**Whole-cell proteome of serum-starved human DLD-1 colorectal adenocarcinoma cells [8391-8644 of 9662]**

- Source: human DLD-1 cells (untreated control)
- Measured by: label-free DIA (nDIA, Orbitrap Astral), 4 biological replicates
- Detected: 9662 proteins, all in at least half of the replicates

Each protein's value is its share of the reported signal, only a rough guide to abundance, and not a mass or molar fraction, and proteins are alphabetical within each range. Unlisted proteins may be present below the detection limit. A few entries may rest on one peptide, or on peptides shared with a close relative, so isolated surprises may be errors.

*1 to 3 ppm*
symbol	name
AADAT	Kynurenine/alpha-aminoadipate aminotransferase, mitochondrial
ABCC10	ATP-binding cassette sub-family C member 10
ABHD17A	Alpha/beta hydrolase domain-containing protein 17A
ACOT4	Peroxisomal succinyl-coenzyme A thioesterase
ACVR2A	Activin receptor type-2A
ADAMTSL4	ADAMTS-like protein 4
ADGRF4	Adhesion G protein-coupled receptor F4
AGO4	Protein argonaute-4
AMMECR1L	AMMECR1-like protein
ANAPC13	Anaphase-promoting complex subunit 13
ANKRD13B	Ankyrin repeat domain-containing protein 13B
ANKRD46	Ankyrin repeat domain-containing protein 46
ANO8	Anoctamin-8
ARHGAP31	Rho GTPase-activating protein 31
ARSD	Arylsulfatase D
ASB8	Ankyrin repeat and SOCS box protein 8
ASNSD1	Asparagine synthetase domain-containing protein 1
ATP23	Mitochondrial inner membrane protease ATP23 homolog
ATP8A1	Phospholipid-transporting ATPase IA
ATXN1L	Ataxin-1-like
ATXN7	Ataxin-7
B4GALT5	Beta-1,4-galactosyltransferase 5
BCLAF3	BCLAF1 and THRAP3 family member 3
BDP1	Transcription factor TFIIIB component B'' homolog
BICRAL	BRD4-interacting chromatin-remodeling complex-associated protein-like
BMI1	Polycomb complex protein BMI-1
BOD1	Biorientation of chromosomes in cell division protein 1
BORA	Protein aurora borealis
BRF2	Transcription factor IIIB 50 kDa subunit
CACNB2	Voltage-dependent L-type calcium channel subunit beta-2
CASP8AP2	CASP8-associated protein 2
CCDC126	Coiled-coil domain-containing protein 126
CCDC138	Coiled-coil domain-containing protein 138
CCNQ	Cyclin-Q
CDKN2C	Cyclin-dependent kinase 4 inhibitor C
CDNF	Cerebral dopamine neurotrophic factor
CELF2	CUGBP Elav-like family member 2
CELSR1	Cadherin EGF LAG seven-pass G-type receptor 1
CEP295	Centrosomal protein of 295 kDa
CEP95	Centrosomal protein of 95 kDa
CES2	Cocaine esterase
CFLAR	CASP8 and FADD-like apoptosis regulator
CNTROB	Centrobin
CPAP	Centrosomal P4.1-associated protein
CRACR2B	EF-hand calcium-binding domain-containing protein 4A
CRIM1	Cysteine-rich motor neuron 1 protein
CRLS1	Cardiolipin synthase (CMP-forming)
CRY2	Cryptochrome-2
CSGALNACT2	Chondroitin sulfate N-acetylgalactosaminyltransferase 2
CTSV	Cathepsin L2
CYP4F11	Cytochrome P450 4F11
DAPK1	Death-associated protein kinase 1
DBF4	Protein DBF4 homolog A
DCAF12	DDB1- and CUL4-associated factor 12
DDI1	Protein DDI1 homolog 1
DDIT3	DNA damage-inducible transcript 3 protein
DEF8	Differentially expressed in FDCP 8 homolog
DENND2D	DENN domain-containing protein 2D
DHTKD1	2-oxoadipate dehydrogenase complex component E1
DMTF1	Cyclin-D-binding Myb-like transcription factor 1
DNAH1	Dynein axonemal heavy chain 1
DNAJC15	DnaJ homolog subfamily C member 15
DOCK4	Dedicator of cytokinesis protein 4
DRAM2	DNA damage-regulated autophagy modulator protein 2
DSC2	Desmocollin-2
DSE	Dermatan-sulfate epimerase
DUSP14	Dual specificity protein phosphatase 14
EDEM1	ER degradation-enhancing alpha-mannosidase-like protein 1
EFNA5	Ephrin-A5
ELK1	ETS domain-containing protein Elk-1
ENOX1	Ecto-NOX disulfide-thiol exchanger 1
ERCC8	DNA excision repair protein ERCC-8
EXTL3	Exostosin-like 3
FABP1	Fatty acid-binding protein, liver
FAM135A	Protein FAM135A
FAM171A1	Protein FAM171A1
FAM185A	Protein FAM185A
FBXO2	F-box only protein 2
FBXO46	F-box only protein 46
FGGY	FGGY carbohydrate kinase domain-containing protein
FMN1	Formin-1
G2E3	G2/M phase-specific E3 ubiquitin-protein ligase
GALNT11	Polypeptide N-acetylgalactosaminyltransferase 11
GAS2L3	GAS2-like protein 3
GJB3	Gap junction beta-3 protein
GRHL1	Grainyhead-like protein 1 homolog
GRHL3	Grainyhead-like protein 3 homolog
GTF3A	Transcription factor IIIA
HENMT1	Small RNA 2'-O-methyltransferase
HFM1	Probable ATP-dependent DNA helicase HFM1
HYKK	Hydroxylysine kinase
ID2	DNA-binding protein inhibitor ID-2
IFT140	Intraflagellar transport protein 140 homolog
IFT46	Intraflagellar transport protein 46 homolog
INTS6L	Integrator complex subunit 6-like
JMJD7	Bifunctional peptidase and (3S)-lysyl hydroxylase JMJD7
JUN	Transcription factor Jun
KAT6B	Histone acetyltransferase KAT6B
KDM5B	Lysine-specific demethylase 5B
KHDC3L	KH domain-containing protein 3
KIAA0586	Protein TALPID3
KIF3C	Kinesin-like protein KIF3C
KLF4	Krueppel-like factor 4
KLHL18	Kelch-like protein 18
KLHL8	Kelch-like protein 8
KMO	Kynurenine 3-monooxygenase
KMT2E	Inactive histone-lysine N-methyltransferase 2E
KMT5B	Histone-lysine N-methyltransferase KMT5B
LACC1	Purine nucleoside phosphorylase LACC1
LATS2	Serine/threonine-protein kinase LATS2
LHFPL2	LHFPL tetraspan subfamily member 2 protein
LRATD1	Protein LRATD1
LRP11	Low-density lipoprotein receptor-related protein 11
LRRC28	Leucine-rich repeat-containing protein 28
LRRC8B	Volume-regulated anion channel subunit LRRC8B
LYRM1	LYR motif-containing protein 1
MAOA	Amine oxidase [flavin-containing] A
MAP1A	Microtubule-associated protein 1A
MAPKBP1	Mitogen-activated protein kinase-binding protein 1
MAPT	Microtubule-associated protein tau
METTL25	Probable methyltransferase-like protein 25
METTL4	N(6)-adenine-specific methyltransferase METTL4
MFAP3	Microfibril-associated glycoprotein 3
MFSD9	Major facilitator superfamily domain-containing protein 9
MICA	MHC class I polypeptide-related sequence A
MIDN	Midnolin
MIER3	Mesoderm induction early response protein 3
MIGA2	Mitoguardin 2
MINDY2	Ubiquitin carboxyl-terminal hydrolase MINDY-2
MLLT11	Protein AF1q
MT2A	Metallothionein-2
MTRES1	Mitochondrial transcription rescue factor 1
MTURN	Maturin
N4BP2	NEDD4-binding protein 2
NDFIP1	NEDD4 family-interacting protein 1
NFATC3	Nuclear factor of activated T-cells, cytoplasmic 3
NFIX	Nuclear factor 1 X-type
NKAPD1	Uncharacterized protein NKAPD1
ODC1	Ornithine decarboxylase
OGG1	N-glycosylase/DNA lyase
OSBPL6	Oxysterol-binding protein-related protein 6
OSCP1	Protein OSCP1
OSMR	Oncostatin-M-specific receptor subunit beta
PAIP2	Polyadenylate-binding protein-interacting protein 2
PARD6A	Partitioning defective 6 homolog alpha
PDE9A	High affinity cGMP-specific 3',5'-cyclic phosphodiesterase 9A
PDP2	[Pyruvate dehydrogenase [acetyl-transferring]]-phosphatase 2, mitochondrial
PDX1	Pancreas/duodenum homeobox protein 1
PER2	Period circadian protein homolog 2
PEX26	Peroxisome assembly protein 26
PHC1	Polyhomeotic-like protein 1
PHF1	PHD finger protein 1
PIGN	GPI ethanolamine phosphate transferase 1
PIGP	Phosphatidylinositol N-acetylglucosaminyltransferase subunit P
PIGQ	Phosphatidylinositol N-acetylglucosaminyltransferase subunit Q
PIK3AP1	Phosphoinositide 3-kinase adapter protein 1
PLEKHB2	Pleckstrin homology domain-containing family B member 2
PLEKHJ1	Pleckstrin homology domain-containing family J member 1
PLEKHN1	Pleckstrin homology domain-containing family N member 1
PLK4	Serine/threonine-protein kinase PLK4
POLM	DNA-directed DNA/RNA polymerase mu
PPM1D	Protein phosphatase 1D
PRIMPOL	DNA-directed primase/polymerase protein
PRR5	Proline-rich protein 5
PSTK	L-seryl-tRNA(Sec) kinase
PWP2	Periodic tryptophan protein 2 homolog
QPCT	Glutaminyl-peptide cyclotransferase
RAB9B	Ras-related protein Rab-9B
RAD54L	DNA repair and recombination protein RAD54-like
RASEF	Ras and EF-hand domain-containing protein
RASSF9	Ras association domain-containing protein 9
RBL2	Retinoblastoma-like protein 2
REST	RE1-silencing transcription factor
RFXAP	Regulatory factor X-associated protein
RGL1	Ral guanine nucleotide dissociation stimulator-like 1
RLIM	E3 ubiquitin-protein ligase RLIM
RNF112	RING finger protein 112
RNF141	RING finger protein 141
RNF26	E3 ubiquitin-protein ligase RNF26
RNFT1	E3 ubiquitin-protein ligase RNFT1
RNFT2	E3 ubiquitin-protein ligase RNFT2
RPS6KC1	Ribosomal protein S6 kinase delta-1
RSAD1	Radical S-adenosyl methionine domain-containing protein 1, mitochondrial
RTN4R	Reticulon-4 receptor
RWDD3	RWD domain-containing protein 3
SAMTOR	S-adenosylmethionine sensor upstream of mTORC1
SAP30L	Histone deacetylase complex subunit SAP30L
SAT2	Thialysine N-epsilon-acetyltransferase
SCARA3	Scavenger receptor class A member 3
SEMA3A	Semaphorin-3A
SEMA4F	Semaphorin-4F
SETD5	Histone-lysine N-methyltransferase SETD5
SHQ1	Protein SHQ1 homolog
SIAH1	E3 ubiquitin-protein ligase SIAH1
SIDT2	SID1 transmembrane family member 2
SIMC1	SUMO-interacting motif-containing protein 1
SIPA1L2	Signal-induced proliferation-associated 1-like protein 2
SLC10A7	Sodium/bile acid cotransporter 7
SLC16A2	Monocarboxylate transporter 8
SLC18B1	MFS-type transporter SLC18B1
SLC25A33	Solute carrier family 25 member 33
SLC25A37	Mitoferrin-1
SLC35C2	Solute carrier family 35 member C2
SLC35F5	Solute carrier family 35 member F5
SLC44A3	Choline transporter-like protein 3
SLC9A7	Sodium/hydrogen exchanger 7
SMAGP	Small cell adhesion glycoprotein
SPATA2L	Spermatogenesis-associated protein 2-like protein
SPTB	Spectrin beta chain, erythrocytic
ST3GAL1	CMP-N-acetylneuraminate-beta-galactosamide-alpha-2,3-sialyltransferase 1
STEAP1	STEAP1 protein
SUCO	SUN domain-containing ossification factor
TENT4A	Terminal nucleotidyltransferase 4A
TEX44	Testis-expressed protein 44
TGDS	dTDP-D-glucose 4,6-dehydratase
TM2D1	TM2 domain-containing protein 1
TMEM248	Transmembrane protein 248
TMEM69	Transmembrane protein 69
TMPRSS13	Transmembrane protease serine 13
TNFRSF21	Tumor necrosis factor receptor superfamily member 21
TNKS2	Poly [ADP-ribose] polymerase tankyrase-2
TPPP	Tubulin polymerization-promoting protein
TRDMT1	tRNA (cytosine(38)-C(5))-methyltransferase
TRERF1	Transcriptional-regulating factor 1
TRIM68	E3 ubiquitin-protein ligase TRIM68
TRPS1	Zinc finger transcription factor Trps1
TTC3	E3 ubiquitin-protein ligase TTC3
UBALD2	UBA-like domain-containing protein 2
UBE3D	E3 ubiquitin-protein ligase E3D
ULBP1	UL16-binding protein 1
ULK1	Serine/threonine-protein kinase ULK1
UNC13A	Protein unc-13 homolog A
USP30	Ubiquitin carboxyl-terminal hydrolase 30
USP53	Ubiquitin carboxyl-terminal hydrolase 53
USP9Y	Ubiquitin carboxyl-terminal hydrolase 9Y
UVSSA	UV-stimulated scaffold protein A
VAMP4	Vesicle-associated membrane protein 4
WASF3	Actin-binding protein WASF3
WDR83	WD repeat domain-containing protein 83
WSB2	WD repeat and SOCS box-containing protein 2
ZBTB39	Zinc finger and BTB domain-containing protein 39
ZDHHC2	Palmitoyltransferase ZDHHC2
ZFAND3	AN1-type zinc finger protein 3
ZKSCAN8	Zinc finger protein with KRAB and SCAN domains 8
ZNF136	Zinc finger protein 136
ZNF146	Zinc finger protein OZF
ZNF362	Zinc finger protein 362
ZNF480	Zinc finger protein 480
ZNF57	Zinc finger protein 57
ZNF616	Zinc finger protein 616
ZNF646	Zinc finger protein 646
ZNF689	Zinc finger protein 689
ZNF761	Zinc finger protein 761
ZRSR2	U2 small nuclear ribonucleoprotein auxiliary factor 35 kDa subunit-related protein 2